**TG 14:0_36:1**

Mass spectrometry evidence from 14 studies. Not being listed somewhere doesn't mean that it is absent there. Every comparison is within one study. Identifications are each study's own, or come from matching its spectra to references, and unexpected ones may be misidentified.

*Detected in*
- blood plasma (Homo sapiens): 4 studies
- blood serum (Bos taurus): 1 study
- melanoma xenograft tumor (Homo sapiens with Mus musculus): 1 study
- blood serum (Homo sapiens): 1 study
- adipose stem cells (Homo sapiens): 1 study
- umbilical cord blood plasma (Homo sapiens): 1 study
- MCF-7 cells (Homo sapiens): 1 study
- T-47D cells (Homo sapiens): 1 study
- A549 cells (Homo sapiens): 1 study
- bone marrow-derived macrophages (Mus musculus): 1 study
- blood plasma (Mus musculus): 1 study
- liver (Mus musculus): 1 study
- white adipose tissue (Myotis lucifugus): 1 study

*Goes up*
- long-chain triglyceride ketogenic diet vs control diet, in plasma of mice bearing A375 human melanoma xenografts: 5.4× (n=11)
- LCT-MCT ketogenic diet vs control diet, in plasma of mice bearing A375 human melanoma xenografts: 4× (n=10)
- long-chain triglyceride ketogenic diet vs control diet, in plasma of mice bearing WM3000 human melanoma xenografts: 9.3× (n=12)
- LCT-MCT ketogenic diet vs control diet, in plasma of mice bearing WM3000 human melanoma xenografts: 6.7× (n=12); this study has 2 more such comparisons
- acetylated LDL preload vs untreated, in bone marrow-derived macrophages from male C57BL/6J mice: 6.6× (n=4)
- TLR2 ligand (48 h) vs untreated, in bone marrow-derived macrophages from male C57BL/6J mice: 3.7× (n=4)
- TLR3 ligand (48 h) vs untreated, in bone marrow-derived macrophages from male C57BL/6J mice: 29× (n=4)
- TLR4 ligand (48 h) vs untreated, in bone marrow-derived macrophages from male C57BL/6J mice: 61× (n=4); this study has 7 more such comparisons
- TLR3 ligand (24 h) vs untreated, in bone marrow-derived macrophages differentiated in culture from C57BL/6J mice: 2.4× (n=4)
- TLR4 ligand (24 h) vs untreated, in bone marrow-derived macrophages differentiated in culture from C57BL/6J mice: 2.5× (n=4)
- TLR9 ligand (24 h) vs untreated, in bone marrow-derived macrophages differentiated in culture from C57BL/6J mice: 1.5× (n=4)
- TLR2 ligand (48 h) vs untreated, in bone marrow-derived macrophages differentiated in culture from C57BL/6J mice: 4.6× (n=4); this study has 4 more such comparisons
- TLR2 ligand (48 h) vs untreated, wild type, in bone marrow-derived macrophages from C57BL/6J mice: 5.2× (n=4)
- TLR3 ligand (48 h) vs untreated, wild type, in bone marrow-derived macrophages from C57BL/6J mice: 12× (n=3)
- TLR4 ligand (48 h) vs untreated, wild type, in bone marrow-derived macrophages from C57BL/6J mice: 21× (n=4)
- TLR2 ligand (48 h) vs untreated, TRIF knockout, in bone marrow-derived macrophages from C57BL/6J mice: 4.1× (n=4); this study has 2 more such comparisons
- TLR2 ligand (48 h) vs untreated, in bone marrow-derived macrophages from C57BL/6J mice: 4.8× (n=4)
- TLR3 ligand (48 h) vs untreated, in bone marrow-derived macrophages from C57BL/6J mice: 35× (n=4)
- TLR4 ligand (48 h) vs untreated, in bone marrow-derived macrophages from C57BL/6J mice: 29× (n=4)
- TLR7 ligand (48 h) vs untreated, in bone marrow-derived macrophages from C57BL/6J mice: 22× (n=4); this study has 2 more such comparisons
- interferon-beta vs untreated, in bone marrow-derived macrophages from C57BL/6J mice, wild-type: 2× (n=4)
- interferon-gamma vs untreated, in bone marrow-derived macrophages from C57BL/6J mice, wild-type: 2× (n=4)
- TLR3 ligand vs untreated, in bone marrow-derived macrophages from C57BL/6J mice, wild-type: 11× (n=4)
- TLR4 ligand vs untreated, in bone marrow-derived macrophages from C57BL/6J mice, wild-type: 10× (n=4); this study has 4 more such comparisons
- chronic 10% CCl4 vs olive oil control, in liver of adult male mice: 3× (n=6)
- giredestrant plus palbociclib (7 days) vs DMSO, in human MCF-7 breast cancer cells: 3.1× (n=4)

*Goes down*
- giredestrant (1 nM, 7 days) vs DMSO, in human T-47D breast cancer cells: 2.1× (n=4)
- palbociclib (200 nM, 7 days) vs DMSO, in human T-47D breast cancer cells: 1.6× (n=4)
- giredestrant plus palbociclib (7 days) vs DMSO, in human T-47D breast cancer cells: 3× (n=4)